## PIP4K2C, Phosphatidylinositol 5-phosphate 4-kinase type-2 gamma, Homo sapiens (entries 1 to 231 of 694)

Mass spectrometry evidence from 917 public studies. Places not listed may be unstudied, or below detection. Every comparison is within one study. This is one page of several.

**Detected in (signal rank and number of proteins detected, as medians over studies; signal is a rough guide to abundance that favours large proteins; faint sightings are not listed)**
  HCC827 cells: no. 88 of 4500 (2 studies, 87 to 90)
  LPS141 cells: no. 200 of 6600 (1 study)
  BxPC-3 cells: no. 460 of 3400 (2 studies, 450 to 460)
  limbal epithelial stem cells: no. 510 of 4100 (1 study)
  IGROV1 cells: no. 590 of 5200 (1 study)
  CaOV3 cells: no. 600 of 5000 (1 study)
  OVSAHO cells: no. 610 of 5000 (1 study)
  NIH:OVCAR-3 cells: no. 600 of 4900 (1 study)
  bronchial epithelial cells (Homo sapiens with Severe acute respiratory syndrome coronavirus 2): no. 650 of 5400 (1 study)
  CA1 region of hippocampus: no. 670 of 5300 (1 study)
  germinal vesicle oocytes: no. 720 of 6000 (1 study)
  MCF7 and T47D cells: no. 800 of 7400 (1 study)
  ES-2 cells: no. 650 of 4800 (1 study)
  bronchial epithelial cells: no. 690 of 5500 (1 study)
  bronchial epithelial cells (Homo sapiens with Severe acute respiratory syndrome-related coronavirus): no. 730 of 5400 (1 study)
  KURAMOCHI cells: no. 710 of 5100 (1 study)
  bone marrow-derived mesenchymal stromal cells: no. 270 of 650 (1 study)
  2-cell embryo: no. 830 of 6100 (1 study)
  HEK293T cells (Homo sapiens with Severe acute respiratory syndrome coronavirus 2): no. 780 of 5200 (1 study)
  mature monocyte-derived dendritic cells: no. 690 of 3800 (1 study)
  oocytes: no. 500 of 1900 (1 study)
  MNT-1 cells: no. 910 of 5800 (2 studies, 770 to 1100)
  HLE-B3 cells: no. 840 of 4600 (1 study)
  kidney tubular epithelial cells: no. 1200 of 9200 (1 study)
  temporal cortex: no. 910 of 4800 (2 studies, 820 to 990)
  NCI-H660 cells: no. 1300 of 9500 (1 study)
  middle temporal gyrus: no. 790 of 3200 (1 study)
  T47D cells: no. 920 of 4300 (8 studies, middle half 690 to 1100)
  sensorimotor cortex: no. 800 of 3200 (1 study)
  entorhinal cortex: no. 990 of 4800 (1 study)
  SCaBER cells: no. 1000 of 5400 (1 study)
  parietal cortex: no. 870 of 3700 (1 study)
  premotor cortex: no. 880 of 3700 (1 study)
  giant cell tumor of bone cells: no. 1200 of 7000 (1 study)
  JHOC-5 cells: no. 1200 of 6900 (2 studies, 510 to 1900)
  AGS cells: no. 1100 of 5300 (3 studies, 1000 to 1500)
  Ishikawa cells: no. 1200 of 5400 (2 studies, 580 to 1800)
  pancreatic β-like cell spheroids: no. 790 of 2400 (1 study)
  Calu-3 cells: no. 1400 of 7400 (2 studies)
  prefrontal cortex: no. 1200 of 5000 (2 studies, 920 to 1400)
  perirhinal cortex: no. 1200 of 4900 (1 study)
  Calu-3 cells (Homo sapiens with Severe acute respiratory syndrome coronavirus 2): no. 1400 of 7400 (4 studies, 1100 to 2000)
  mammary epithelial and breast cancer cell lines: no. 1100 of 4300 (1 study)
  organotypic epidermis: no. 1400 of 6700 (1 study)
  LNCaP AI cells: no. 1400 of 6700 (1 study)
  OV81.2 cells: no. 1500 of 7200 (1 study)
  monocyte-derived mature dendritic cells (Homo sapiens with Human alphaherpesvirus 2): no. 1100 of 3900 (1 study)
  hESC-derived organoids: no. 1500 of 7200 (1 study)
  pancreatic duct-like organoids: no. 1300 of 5200 (2 studies, 1100 to 1400)
  urothelial tumoroids: no. 1100 of 3800 (1 study)
  valve interstitial cells: no. 1600 of 7600 (1 study)
  DU145 cells: no. 1400 of 6200 (2 studies, 1300 to 1500)
  NCI-H1568 cells: no. 1500 of 7200 (1 study)
  luminal progenitor cells: no. 1400 of 5800 (1 study)
  amygdala: no. 770 of 1700 (1 study)
  skin organoid epidermis: no. 1600 of 7100 (1 study)
  semen: no. 790 of 1800 (1 study)
  frontal cortex: no. 1100 of 3700 (5 studies, 890 to 1600)
  colorectal cancer organoids: no. 1500 of 6200 (3 studies, 1100 to 2400)
  cerebral cortex: no. 1400 of 5500 (5 studies, 640 to 1900)
  22Rv1 cells: no. 1400 of 5200 (7 studies, 1100 to 2800)
  BT-20 cells: no. 1500 of 6000 (2 studies, 1200 to 1800)
  sperm: no. 990 of 2600 (9 studies, middle half 830 to 1000)
  H441 cells: no. 1700 of 7600 (3 studies)
  TT cells: no. 1800 of 8100 (1 study)
  SNU-C5 cells (Homo sapiens with Escherichia coli): no. 1900 of 9100 (1 study)
  BT-474 cells: no. 1500 of 5800 (4 studies, 970 to 2800)
  monocyte-derived mature dendritic cells: no. 1200 of 3900 (1 study)
  pleura: no. 1500 of 5500 (1 study)
  SW1463 cells: no. 1900 of 8600 (1 study)
  EBC-1 cells: no. 1700 of 7100 (1 study)
  occipital cortex: no. 1200 of 3800 (1 study)
  dorsolateral prefrontal cortex: no. 1100 of 2800 (1 study)
  pancreatic neuroendocrine neoplasm: no. 1700 of 7000 (1 study)
  induced neurons: no. 1800 of 7600 (3 studies, 1700 to 2100)
  placenta barrier model: no. 1700 of 7000 (1 study)
  HMy2.C1R cells: no. 1800 of 7700 (1 study)
  Ewing sarcoma cells: no. 1800 of 7300 (1 study)
  urothelial tumor cells: no. 1300 of 3700 (1 study)
  H1299 cells: no. 1800 of 7300 (3 studies, 1600 to 3300)
  temporal lobe: no. 1300 of 3800 (1 study)
  trophoblast stem cells: no. 1500 of 5200 (2 studies, 1000 to 2000)
  293T cells (Homo sapiens with Severe acute respiratory syndrome coronavirus 2): no. 1800 of 7600 (1 study)
  Purkinje cells: no. 1200 of 3400 (1 study)
  HPAC cells: no. 1600 of 6100 (1 study)
  293T cells: no. 1800 of 7600 (1 study)
  epidermal keratinocytes: no. 1100 of 2900 (3 studies, 650 to 2000)
  WM239A cells: no. 1800 of 7200 (1 study)
  SW620 cells: no. 1700 of 6500 (5 studies, 1400 to 2500)
  SQ20B cells: no. 1200 of 3200 (1 study)
  keratinocytes: no. 1300 of 4100 (6 studies, 940 to 2500)
  osteoblasts: no. 1800 of 7100 (1 study)
  cardiac endothelial cells: no. 2000 of 8400 (1 study)
  HUVEC-CS cells: no. 1700 of 5900 (1 study)
  colon goblet cells: no. 1800 of 6800 (1 study)
  GP2d cells: no. 1700 of 6200 (1 study)
  testis: no. 1700 of 5700 (1 study)
  CHP-212 cells: no. 960 of 1900 (1 study)
  Panc-1 cells: no. 1700 of 6200 (6 studies, 1200 to 2300)
  melanoma: no. 1900 of 7400 (2 studies, 790 to 3000)
  SNU-C5 cells: no. 2000 of 8000 (1 study)
  mature monocyte-derived dendritic cells (Homo sapiens with human herpesvirus 2): no. 1400 of 3800 (1 study)
  NLF cells: no. 1300 of 3600 (1 study)
  articular chondrocytes: no. 1900 of 7200 (1 study)
  stem cell-derived islets: no. 1500 of 4700 (1 study)
  hippocampus: no. 1400 of 4100 (4 studies, 740 to 1900)
  A549-ACE2 cells (Homo sapiens with Severe acute respiratory syndrome-related coronavirus): no. 1700 of 5700 (1 study)
  MCF-7 cells: no. 1500 of 4600 (32 studies, middle half 1100 to 1800)
  HT-29 cells: no. 1900 of 7500 (5 studies, 1900 to 2900)
  PC-3 cells: no. 1800 of 6600 (8 studies, middle half 1700 to 2000)
  iPSC-derived retinal pigment epithelium: no. 2000 of 7600 (1 study)
  SCC61 cells: no. 1300 of 3300 (1 study)
  MDA-MB-415 cells: no. 1500 of 4000 (1 study)
  cervical squamous cell carcinoma cells: no. 1800 of 6300 (1 study)
  92-1 cells: no. 1200 of 2900 (1 study)
  HCC1937 cells: no. 1500 of 4100 (1 study)
  midbrain organoids: no. 1800 of 6300 (1 study)
  NT2-D1 cells: no. 1600 of 4800 (1 study)
  iPSC-derived astrocytes (Homo sapiens with JC polyomavirus): no. 2000 of 7600 (1 study)
  telencephalic organoids: no. 1800 of 5900 (1 study)
  HK-2 cells (Homo sapiens with Severe acute respiratory syndrome coronavirus 2): no. 1600 of 4300 (1 study)
  esophagus: no. 1800 of 5800 (3 studies, 1700 to 2100)
  brain endothelial cells: no. 2200 of 8500 (1 study)
  cultured cancer cells: no. 2200 of 8300 (1 study)
  mesangial cells: no. 2000 of 6800 (1 study)
  N/TERT keratinocytes: no. 1700 of 4700 (1 study)
  anterior lens capsule: no. 1800 of 5500 (1 study)
  pancreas: no. 1900 of 6200 (3 studies, 870 to 2000)
  Huh7 cells (Homo sapiens with Poliovirus): no. 1000 of 1800 (1 study)
  MDA-MB-468 cells: no. 1900 of 6200 (4 studies, 1400 to 2000)
  H1975 cells: no. 1400 of 3000 (1 study)
  LS1034 cells: no. 2200 of 7900 (1 study)
  OE33 cells: no. 1700 of 4600 (2 studies, 1100 to 2300)
  LX-2 cells: no. 2100 of 7300 (2 studies, 2100 to 2200)
  QH cells: no. 1500 of 3500 (1 study)
  ERα-CALUX cells: no. 1700 of 4700 (1 study)
  foreskin fibroblasts: no. 1700 of 4900 (2 studies, 1300 to 2200)
  medulloblastoma tumor: no. 2300 of 8300 (1 study)
  blastocyst: no. 1900 of 5800 (1 study)
  PANC-1 and stellate cell co-culture: no. 1200 of 2200 (1 study)
  COR-L24 cells: no. 2300 of 8500 (1 study)
  breast tumor: no. 1700 of 4400 (6 studies, 1200 to 2300)
  liver endothelial cells: no. 2300 of 8400 (1 study)
  induced hepatocytes: no. 1900 of 5900 (1 study)
  kidney tubulointerstitium: no. 2100 of 6800 (1 study)
  HCCLM3 cells: no. 2000 of 5800 (1 study)
  tear fluid: no. 1400 of 3100 (4 studies, 1300 to 2200)
  A549 cells: no. 2000 of 6400 (23 studies, middle half 1800 to 2800)
  Huh7 cells (Homo sapiens with Severe acute respiratory syndrome coronavirus 2): no. 2000 of 5900 (2 studies, 1800 to 2100)
  EGI-1 cells: no. 2000 of 5800 (1 study)
  bone marrow plasma cells: no. 1600 of 3900 (1 study)
  Merkel cell carcinoma xenograft tumor (Homo sapiens with Mus musculus): no. 2700 of 11000 (1 study)
  low-grade serous ovarian cancer cells: no. 1500 of 3400 (1 study)
  H460 cells: no. 2100 of 6500 (1 study)
  ARPE-19 cells: no. 2400 of 8300 (1 study)
  platelets: no. 1600 of 3800 (2 studies, 1500 to 1700)
  NCI-H292 cells: no. 2000 of 6000 (1 study)
  PEO1 cells: no. 2100 of 6300 (1 study)
  NCI-H2030 cells: no. 2000 of 5600 (2 studies, 1400 to 2600)
  iPSC-derived myoblasts: no. 2000 of 5700 (1 study)
  Caco-2 cells (Homo sapiens with Severe acute respiratory syndrome coronavirus 2): no. 1900 of 5100 (4 studies, 1200 to 2300)
  glioblastoma cells: no. 2200 of 6800 (4 studies, 320 to 2600)
  pancreatic tumor: no. 2400 of 8200 (2 studies, 1800 to 2900)
  pancreatic islets: no. 2000 of 5800 (2 studies, 1900 to 2200)
  NCI-H1975 cells: no. 2000 of 5500 (2 studies, 820 to 3100)
  RKO cells: no. 2000 of 5600 (8 studies, middle half 1600 to 2600)
  OVCAR-8 cells: no. 2100 of 6300 (2 studies, 1600 to 2600)
  aortic endothelial cells: no. 2100 of 6100 (2 studies, 1900 to 2200)
  intestinal epithelial cell monolayers: no. 2000 of 5500 (1 study)
  lung microvascular endothelial cells: no. 1800 of 4600 (1 study)
  GSC456 glioblastoma stem cells: no. 2200 of 7000 (1 study)
  BeWo b30 cells: no. 1700 of 4000 (1 study)
  oral squamous cell carcinoma tissue: no. 1100 of 1700 (1 study)
  colon cancer cells: no. 2100 of 6100 (1 study)
  brain: no. 1900 of 5100 (3 studies, 1500 to 3200)
  trophectoderm-like cells: no. 2500 of 8600 (1 study)
  K562 cells: no. 2100 of 6200 (20 studies, middle half 1800 to 2500)
  MCF10A cells: no. 2200 of 6800 (6 studies, 1100 to 2700)
  white matter: no. 1600 of 3600 (3 studies, 1200 to 1900)
  SW48 cells: no. 1600 of 3400 (1 study)
  Caco-2 cells: no. 1900 of 4900 (6 studies, 790 to 3100)
  SK-MEL-28 cells: no. 2800 of 11000 (1 study)
  NCI-H838 cells: no. 1500 of 3100 (1 study)
  EA.hy926 cells: no. 2400 of 7900 (2 studies, 1900 to 2900)
  Huh7 cells: no. 2300 of 7200 (11 studies, middle half 1900 to 3000)
  BT40 cells: no. 1900 of 4600 (1 study)
  BT-549 cells: no. 2300 of 7000 (3 studies, 1400 to 3300)
  RPE1 cells: no. 2000 of 5100 (2 studies, 1300 to 2600)
  prostate cancer cells: no. 2500 of 8400 (2 studies, 2100 to 3000)
  SW480 cells: no. 2300 of 6700 (8 studies, middle half 1900 to 2700)
  JeKo-1 cells: no. 2100 of 5500 (1 study)
  OKF6/TERT1 cells: no. 1800 of 4100 (1 study)
  low-grade serous ovarian carcinoma cell lines: no. 2100 of 5500 (1 study)
  A549-ACE2 cells (Homo sapiens with Severe acute respiratory syndrome coronavirus 2): no. 2100 of 5700 (3 studies, 1800 to 2400)
  GAMG cells: no. 2300 of 7000 (2 studies, 1800 to 2900)
  endometrium: no. 1800 of 4000 (1 study)
  AsPC-1 cells: no. 2100 of 5300 (2 studies, 1300 to 2800)
  kidney endothelial cells: no. 2600 of 8500 (1 study)
  LM2 cells: no. 2400 of 7400 (1 study)
  SH-SY5Y cells: no. 2400 of 7300 (12 studies, middle half 1900 to 2800)
  Panc 10.05 cells: no. 2100 of 5500 (1 study)
  ACHN cells: no. 1700 of 3400 (1 study)
  lung: no. 2200 of 5800 (5 studies, 1500 to 2700)
  kidney cortex: no. 2000 of 4600 (2 studies, 1700 to 2200)
  lymphoma cell lines: no. 2700 of 9100 (1 study)
  epidermis: no. 1400 of 2400 (2 studies)
  monocyte-derived macrophages: no. 2200 of 5700 (6 studies, 2000 to 4000)
  SK-OV-3 cells: no. 2000 of 4800 (3 studies, 600 to 2100)
  LS180 cells: no. 3000 of 11000 (1 study)
  Capan-2 cells: no. 1700 of 3700 (2 studies, 1500 to 2000)
  neutrophils: no. 1800 of 3900 (2 studies, 1500 to 2200)
  podocytes: no. 1600 of 2900 (1 study)
  bladder cancer cell lines: no. 2000 of 4900 (1 study)
  A375R cells: no. 2200 of 5600 (1 study)
  Flp-In 293 cells: no. 2500 of 7700 (1 study)
  pancreatic cancer cells: no. 2400 of 7000 (2 studies, 1000 to 3900)
  KM12 cells: no. 2200 of 5500 (2 studies, 1100 to 3200)
  HPAF-II cells: no. 1800 of 3800 (2 studies)
  SU.86.86 cells: no. 2600 of 7900 (1 study)
  OVCAR-3 cells: no. 2700 of 8700 (2 studies, 2400 to 3100)
  LNCaP cells: no. 2300 of 6300 (5 studies, 1900 to 2500)
  KM12C cells: no. 2400 of 6800 (1 study)
  Huh7 cells (Homo sapiens with SARS coronavirus): no. 2400 of 6500 (1 study)
  pancreatic ductal adenocarcinoma xenograft (Homo sapiens with Mus musculus): no. 1600 of 2800 (1 study)
  naive pluripotent stem cells: no. 1900 of 4300 (1 study)
  KYSE-270 cells: no. 2700 of 8300 (1 study)
  pheochromocytoma cells: no. 1800 of 3600 (1 study)
  A673 cells: no. 2300 of 5900 (2 studies, 1900 to 2600)
  gastric cancer cell lines: no. 2600 of 7500 (1 study)
  cancer-associated fibroblasts: no. 2400 of 6700 (2 studies, 2000 to 2900)
  colon organoids: no. 2600 of 7500 (1 study)